== YP_874376.2 photosystem II chlorophyll A core antenna apoprotein CP43 (chloroplast), Phaeodactylum tricornutum ==

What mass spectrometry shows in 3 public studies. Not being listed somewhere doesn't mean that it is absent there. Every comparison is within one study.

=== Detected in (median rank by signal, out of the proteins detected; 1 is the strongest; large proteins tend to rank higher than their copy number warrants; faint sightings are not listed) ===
cultured cells; rank 130 of 3800 (3 studies, 11 to 230)
cultured cells (Phaeodactylum tricornutum with Rhodophyticola sp.); rank 180 of 4600 (1 study)
cultured cells (Phaeodactylum tricornutum with Marinobacter sp.); rank 220 of 4300 (1 study)